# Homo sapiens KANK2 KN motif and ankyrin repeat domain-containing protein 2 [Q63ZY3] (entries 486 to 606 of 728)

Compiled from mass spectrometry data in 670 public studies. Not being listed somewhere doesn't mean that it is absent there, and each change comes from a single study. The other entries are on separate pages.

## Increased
- human MDA-MB-231 triple-negative breast cancer cells | radioresistant vs parental (radiosensitive) | 2.1-fold (n=3)
- human OCI-Ly8 diffuse large B cell lymphoma cells | DOT1L inhibitor plus EZH2 inhibitor vs DMSO | 1.6-fold (n=4)
- human PaTu-8902 pancreatic cancer cells | 5 uM brequinar (24 h) vs DMSO | 1.3-fold (n=3)
- human PC3 prostate cancer cells vs human RWPE-1 benign prostate epithelial cells | PC3 prostate cancer cells vs benign RWPE-1 cells, both in MEM | 2.6-fold (n=3)
- human SEM B-cell acute lymphoblastic leukemia cells carrying an auxin-inducible degron on CTCF | CTCF degradation by IAA (24 h) vs untreated | 1.7-fold (n=3)
- human SEM B-cell acute lymphoblastic leukemia cells carrying an auxin-inducible degron on CTCF | CTCF degradation by IAA (48 h) vs untreated | 1.8-fold (n=3)
- human SH-SY5Y neuroblastoma cells | retinoic acid in 10% FBS for 6 days vs undifferentiated | 1.9-fold (n=3)
- human SW620 colorectal adenocarcinoma cells vs human SW480 colorectal adenocarcinoma cells | SW620 vs SW480 cells | 1.4-fold (n=3)
- post-mortem middle temporal lobe grey matter from human donors | early-onset Alzheimer's disease vs age-matched cognitively unimpaired younger controls | 1.7-fold (n=11)
- post-mortem middle temporal lobe grey matter from human donors | late-onset Alzheimer's disease vs age-matched cognitively unimpaired older controls | 1.5-fold (n=31)
- formalin-fixed paraffin-embedded testis biopsies from men with azoospermia | Sertoli cell only syndrome vs obstructive azoospermia with normal spermatogenesis | 1.7-fold (n=9)
- PMA-differentiated human THP-1 macrophages vs human THP-1 cells | PMA-differentiated M0 macrophages vs undifferentiated THP-1 monocytes | 1.9-fold (n=3)
- human U1 promonocytic cells latently infected with HIV-1 | prostratin vs untreated | 1.4-fold (n=3)
- human U937 promonocytic cells | prostratin vs untreated | 1.9-fold (n=3)

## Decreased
- human 22Rv1 prostate cancer cells | PeS-9 (4 µM, 48 h) vs DMSO vehicle | 1.6-fold (n=3)
- human 22Rv1 prostate cancer cells vs human RWPE-1 benign prostate epithelial cells | 22Rv1 prostate cancer cells vs benign RWPE-1 cells, both in MEM | 2.1-fold (n=3)
- human A375 melanoma cells | riboflavin-deficient vs 1 µM riboflavin medium, 144 h | 2.2-fold (n=5)
- human A375 melanoma cells | CR-1-31-B (10 nM, 36 h) vs DMSO | 2.1-fold (n=4)
- human A549 cells | influenza A virus infection (18 h) vs mock | 1.6-fold (n=3)
- adrenal gland tissue from children | adrenocortical tumour vs normal adrenal tissue | 3-fold (n=32)
- surgically resected breast tissue from patients with triple-negative breast cancer | triple-negative breast tumor vs matched adjacent non-tumor tissue | 2.3-fold (n=9)
- human BxPC-3 pancreatic ductal adenocarcinoma cells | RS-35d (20 µM, 24 h) vs DMSO vehicle | 4.9-fold (n=3)
- extracellular vesicles isolated from the interstitium of human colon tissue | colon tumour vs non-tumour mucosa | 2.2-fold (n=10)
- formalin-fixed paraffin-embedded tissue from colorectal cancer patients | primary colorectal cancer tumour vs normal colon tissue | 3.2-fold (n=16)
- colon tissue from colorectal cancer patients | colorectal cancer tumor vs adjacent normal tissue | 2.4-fold (n=45)
- colorectal adenocarcinoma tissue of colorectal cancer patients vs colonic mucosa of colorectal cancer patients | colorectal adenocarcinoma vs matched benign colonic mucosa | 1.8-fold (n=15)
- cultured human cells | covalent PIN1 inhibitor CL41 vs DMSO | 1.6-fold (n=2)
- cultured human cells (FamB set) | Torin plus CK2 inhibitor vs Torin alone | 1.4-fold (n=4)
- human neocortex-derived neuroepithelial stem cell cultures | 30 days of differentiation vs undifferentiated stem cells | 1.9-fold (n=3)
- human neocortex-derived neuroepithelial stem cell cultures | 60 days of differentiation vs undifferentiated stem cells | 2.2-fold (n=3)
- human neocortex-derived neuroepithelial stem cell cultures | 90 days of differentiation vs undifferentiated stem cells | 1.8-fold (n=3)
- human HCT116 colon cancer cells | 40 µM berberine vs DMSO control | quantified only in control (n=3, technical repeats)
- human HCT116 cells with auxin-inducible degron-tagged UPF1 | auxin-induced UPF1 depletion (18 h) vs DMSO | 1.6-fold (n=5)
- human HCT116 cells with auxin-inducible degron-tagged UPF1 | auxin-induced UPF1 depletion (24 h) vs DMSO | 2.1-fold (n=4)
- human HCT116 cells | indisulam (24 h) vs DMSO | 1.6-fold (n=6)
- human HEK293 cells | BI03058451 (1 µM, 24 h) vs DMSO | 1.6-fold (n=3)
- human HEK293 cells | cycloheximide (100 µg/ml, 24 h) vs DMSO | 1.6-fold (n=3)
- human HEK293 cells | CC-885 (1 µM, 24 h) vs DMSO | 1.4-fold (n=3)
- human HEK cells with inducible His-tagged SPG7 | doxycycline-induced SPG7 E409Q vs uninduced (DMSO) | 1.8-fold (n=5)
- human HFF-1 foreskin fibroblasts | HCMV infection (48 h) vs mock, in wild-type cells | 1.6-fold (n=4)
- human HFF-1 foreskin fibroblasts | HCMV infection (72 h) vs mock, in wild-type cells | 2.2-fold (n=4)
- human HFF-1 foreskin fibroblasts | HCMV infection (72 h) vs mock, in ZAP knockout cells | 1.8-fold (n=4)
- human HFFF-TERT telomerase-immortalised foreskin fibroblasts | MVA infection (12 h) vs mock-infected | 1.3-fold (n=2)
- human HT-1080 cells | NCGC-6782 (1 µM, 24 h) vs DMSO | 2.1-fold (n=4)
- human hTERT RPE-1 retinal pigment epithelial cells | ionizing radiation-induced senescence vs proliferating cells | 3.2-fold (n=4)
- human hiPSC-derived Ngn2-induced neurons vs human hiPSCs | Ngn2-induced neurons (18 days) vs hiPSCs | 16-fold (n=2)
- H9 human embryonic stem cells differentiating into induced neurons by NGN2 induction | day 10 vs day 0 of neuronal differentiation | 1.6-fold (n=2)
- H9 human embryonic stem cells differentiating into induced neurons by NGN2 induction | day 12 vs day 0 of neuronal differentiation | 2.2-fold (n=2)
- human iPSC-derived cells carrying doxycycline-inducible NGN2, cultured feeder-free | day 7 of neuronal induction vs undifferentiated iPSCs | quantified only in iPSC (n=3)
- human iPSC-derived cells carrying doxycycline-inducible NGN2, cultured feeder-free | day 14 of neuronal induction vs undifferentiated iPSCs | quantified only in iPSC (n=3)
- human induced pluripotent stem cells 201B7 vs human dermal fibroblasts HDF1388 in culture | iPSC 201B7 vs parental dermal fibroblasts | 19-fold (n=3)
- infrarenal abdominal aorta tissue from human adults | aneurysm tissue without thrombus vs control aorta | 2.8-fold (n=5)
- laser-microdissected inner epidermis (excluding stratum corneum) of human skin biopsies | lesional vs non-lesional skin of psoriasis patients | 1.7-fold (n=8)
- laser-microdissected inner epidermis (excluding stratum corneum) of human skin biopsies | lesional psoriasis skin vs healthy control skin | 2.2-fold (n=8)
- human KOLF2.1J iPSCs differentiated into neurons in culture | day 3 of neuronal differentiation vs undifferentiated iPSCs | 2.6-fold (n=5)
- human KOLF2.1J iPSCs differentiated into neurons in culture | day 7 of neuronal differentiation vs undifferentiated iPSCs | quantified only in day 0 (n=5)
- human KOLF2.1J iPSCs differentiated into neurons in culture | day 10 of neuronal differentiation vs undifferentiated iPSCs | quantified only in day 0 (n=5)
- human KOLF2.1J iPSCs differentiated into neurons in culture | day 14 of neuronal differentiation vs undifferentiated iPSCs | quantified only in day 0 (n=5); this study has 2 more such comparisons
- human Ff-I01 iPSCs differentiated into hepatocyte-like cells in 2D culture | day 21 of differentiation vs day 0 iPSCs | 1.4-fold (n=3)
- liver tissue of hepatocellular carcinoma patients | hepatocellular carcinoma tumor vs matched adjacent non-tumor tissue | 3.1-fold (n=8)
- liver tissue of patients with metastatic colorectal cancer vs colon tissue of patients with metastatic colorectal cancer | liver metastasis vs normal adjacent colon mucosa | 5.9-fold (n=4)
- human LNCaP prostate cancer cells vs human RWPE-1 benign prostate epithelial cells | LNCaP prostate cancer cells vs benign RWPE-1 cells, both in MEM | 1.9-fold (n=3)
- human LNCaP cells grown in charcoal-stripped serum medium | 10 nM R1881 vs ethanol vehicle | 1.7-fold (n=3)
- human LNCaP cells | compound T (48 h) vs DMSO | 1.7-fold (n=3)
- lung tissue of non-small cell lung cancer patients | lung tumor vs normal tumor-adjacent tissue | 2.5-fold (n=25)
- early-stage non-small cell lung cancer tumours | large cell carcinoma vs adenocarcinoma | 1.4-fold (n=22)
- human MCF7 breast cancer cells | STARD7 shRNA knockdown vs control shRNA | 3.4-fold (n=3)
- human MCF7 breast cancer cells | tamoxifen-resistant (TAMR) vs parental, both serum-starved and unstimulated | 1.7-fold (n=3)
- human MD55A3 melanoma cells | IFNγ (250 U/ml, 48 h) vs untreated | 2.8-fold (n=2)
- human MDA-MB-231 breast cancer cells | WEHI-092 (6 h) vs DMSO | 1.5-fold (n=5)
- Mel-167 circulating melanoma tumor cell line with doxycycline-inducible CTTN shRNA | doxycycline-induced CTTN knockdown vs uninduced | 2.8-fold (n=3)
- WHO grade I meningioma tumour tissue from patients | formalin-fixed paraffin-embedded vs fresh frozen preservation | 1.7-fold (n=8)
- human MM.1S multiple myeloma cells | palbociclib (24 h) vs DMSO | 1.4-fold (n=2)
- primary human myotubes differentiated in culture from skeletal muscle myoblasts in serum-free medium | IGF1 supplementation vs none, day 7 of differentiation | 1.6-fold (n=4)
- primary human myotubes differentiated in culture from skeletal muscle myoblasts in serum-free medium | IGF1 supplementation vs none, day 8 of differentiation | 1.6-fold (n=4)
- primary human myotubes differentiated in culture from skeletal muscle myoblasts in serum-free medium | IGF1 supplementation vs none, day 9 of differentiation | 1.8-fold (n=4)
- primary human myotubes differentiated in culture from skeletal muscle myoblasts in serum-free medium | IGF1 supplementation vs none, day 10 of differentiation | 1.8-fold (n=4)
- human NCI-H1944 lung adenocarcinoma cells | IFN-γ (24 h) vs no IFN-γ, both with PTP4A1 siRNA | 1.3-fold (n=3)
- human OMM2.5 uveal melanoma cells expressing Cas9 with a doxycycline-inducible CDS2 sgRNA | doxycycline-induced CDS2 knockout vs DMSO vehicle | 2.1-fold (n=3)
- human OV231 ovarian cancer cells | wheldone (1 µM, 24 h) vs DMSO | 1.8-fold (n=3)
- human OV81.2 ovarian cancer cells | wheldone (1 µM, 24 h) vs DMSO | 2-fold (n=3)
- human pancreatic ductal adenocarcinoma cells | sotorasib (5 days) vs DMSO | 2.1-fold (n=3)
- human pancreatic ductal adenocarcinoma cells | JWJ-01-306 (5 days) vs DMSO | 1.6-fold (n=3)
- human ReNcell neural stem cells differentiated into neurons | day 3 vs day 0 of neuronal induction, 2D culture | 1.6-fold (n=2)
- human ReNcell neural stem cells differentiated into neurons | day 8 vs day 0 of neuronal induction, 2D culture | 1.9-fold (n=2)
- human RPE1 cells arrested in G1 with palbociclib | palbociclib alone (enlarged) vs palbociclib plus Torin1 for 6 days | 2-fold (n=3)
- human RPE1 cells arrested in G1 with palbociclib | enlarged cells vs contact-inhibited cells, both in palbociclib for 6 days | 1.9-fold (n=3)
- human RPTEC/TERT1 renal proximal tubular epithelial cells | FLCN knockout vs FLCN wild-type | 1.8-fold (n=3)
- in vitro differentiated human SGBS adipocytes | 10 µM TBBPA vs DMSO (4 days) | 1.6-fold (n=4)
- in vitro differentiated human SGBS adipocytes | rosiglitazone vs DMSO (8 days) | 1.8-fold (n=3)
- in vitro differentiated human SGBS adipocytes | 10 µM TBBPA vs DMSO (8 days) | 4.1-fold (n=4)
- in vitro differentiated human SGBS adipocytes | 10 µM TBBPS vs DMSO (8 days) | 1.7-fold (n=4)
- in vitro differentiated human SGBS adipocytes | 10 µM TCBPA vs DMSO (8 days) | 2.4-fold (n=4)
- human SH-SY5Y neuroblastoma cells | differentiation for 10 days vs undifferentiated, wild type | 1.7-fold (n=3)
- human SKBR3 cells | 10-fold excess cysteine vs complete medium (24 h) | 2.2-fold (n=3)
- full-thickness skin biopsies from leg wounds of healthy older adults | 7 days after wounding vs 1 day after wounding | 1.5-fold (n=14)
- human U2OS osteosarcoma cells | Nutlin-3a (24 h) vs DMSO, in parental cells | 2.3-fold (n=10)
- human U2OS osteosarcoma cells | Nutlin-3a (24 h) vs DMSO, in RFX7 knock-out cells | 2.2-fold (n=10)
- human UM-Chor1 chordoma cells expressing Cas9 | TBXT-inhibiting DARPin D4 vs control DARPin E3_5, both with non-targeting sgRNA | 1.6-fold (n=3)
- tissue-engineered human veins | reconditioning with whole blood vs decellularized | 1.5-fold (n=15)

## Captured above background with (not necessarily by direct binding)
- streptavidin pull-downs from human A2780 ovarian cancer cells expressing mycBirA* | mycBirA*-Rab11a vs mycBirA* alone | 2.2-fold (n=4)
- anti-HA pull-downs from human A549 cells expressing HA-tagged viral proteins | HA-SARS-CoV ORF9b pull-down vs control pull-down | 2.5-fold (n=4)
- anti-FLAG pull-downs from human AC16 cardiomyocytes | FLAG-PLIN5 pull-down vs FLAG-β-Gal pull-down | 2.7-fold (n=3)
- anti-FLAG pull-downs from human BT-12 atypical teratoid rhabdoid tumor cells | 3xFLAG-AMBRA1 pull-down vs 3xFLAG alone | 7.3-fold (n=5)
- anti-FLAG pull-downs from human BT-12 atypical teratoid rhabdoid tumor cells | 3xFLAG-AMBRA1 pull-down vs 3xFLAG alone, both with pevonedistat | 5.5-fold (n=5)
- anti-FLAG pull-downs from human BT-16 atypical teratoid rhabdoid tumor cells | 3xFLAG-AMBRA1 pull-down vs 3xFLAG alone | 4.2-fold (n=5)
- anti-FLAG pull-downs from human BT-16 atypical teratoid rhabdoid tumor cells | 3xFLAG-AMBRA1 pull-down vs 3xFLAG alone, both with pevonedistat | 5.4-fold (n=5)
- anti-FLAG pull-downs from human CHLA-266 atypical teratoid rhabdoid tumor cells | 3xFLAG-AMBRA1 pull-down vs 3xFLAG alone | 2.3-fold (n=5)
- anti-FLAG pull-downs from human CHLA-266 atypical teratoid rhabdoid tumor cells | 3xFLAG-AMBRA1 pull-down vs 3xFLAG alone, both with pevonedistat | 5.9-fold (n=5)
- anti-V5 pull-downs from human COV318 ovarian cancer cells | V5-CT45 pull-down vs V5 alone | quantified only in COV318 V5-CT45 (n=3)
- antibody pull-downs from live cultured human cells | 2E7 antibody pull-down vs control IgG pull-down, both with in situ crosslinking | quantified only in 2E7 crosslinked (n=2)
- streptavidin bead pull-downs from lysates of differentiated human KM571 muscle cells | LNA phosphorothioate SSO pull-down vs beads alone | quantified only in LNA SSO (n=3)
- streptavidin bead pull-downs from lysates of differentiated human KM571 muscle cells | 2'MOE phosphorothioate SSO pull-down vs beads alone | quantified only in 2'MOE SSO (n=3)
- streptavidin bead pull-downs from lysates of differentiated human KM571 muscle cells | tcDNA phosphorothioate SSO pull-down vs beads alone | quantified only in tcDNA SSO (n=3)
- streptavidin bead pull-downs from lysates of differentiated human KM571 muscle cells | tcDNA TSB-C1 pull-down vs beads alone | quantified only in tcDNA TSB-C1 (n=3)
- streptavidin bead pull-downs from lysates of differentiated human KM571 muscle cells | tcDNA TSB-T3 pull-down vs beads alone | quantified only in tcDNA TSB-T3 (n=3)
- anti-RING1B pull-downs from human fibroblasts vs anti-IgG pull-downs from human fibroblasts | RING1B pull-down vs IgG control, cycling cells | 3.4-fold (n=3)
- anti-RING1B pull-downs from human fibroblasts vs anti-IgG pull-downs from human fibroblasts | RING1B pull-down vs IgG control, quiescent cells | 3.4-fold (n=3)
- BioID proximity-labeling pull-downs from human Flp-In T-REx 293 cells | BirA-ADAR1 p150 EAA mutant vs BirA-GFP, both interferon alpha 2a treated | quantified only in p150 EAA IFN (n=3)
- BioID proximity-labeling pull-downs from human Flp-In T-REx 293 cells | BirA-ADAR1 p150 EAA mutant vs BirA-GFP, both poly(I:C) treated | quantified only in p150 EAA poly(I:C) (n=3)
- streptavidin pull-downs of biotinylated proteins from human HEK293 Flp-In T-REx cells carrying BirA*-FLAG-HDLBP | BirA*-FLAG-HDLBP induced (doxycycline) vs uninduced, both with biotin | quantified only in HDLBP BioID (n=2)